PLVAP, Plasmalemma vesicle associated protein in Bos taurus

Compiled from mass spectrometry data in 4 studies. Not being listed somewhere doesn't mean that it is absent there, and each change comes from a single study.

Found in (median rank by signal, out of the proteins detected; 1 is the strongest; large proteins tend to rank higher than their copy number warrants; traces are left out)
kidney  rank 710 of 5200 (1 study)
anterior pituitary  rank 1200 of 3800 (1 study)
rumen epithelium  rank 1900 of 3000 (1 study)

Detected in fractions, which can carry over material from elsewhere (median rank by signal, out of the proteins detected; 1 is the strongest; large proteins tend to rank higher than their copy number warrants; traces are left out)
blood serum, filter-retained particles  rank 280 of 1100 (1 study)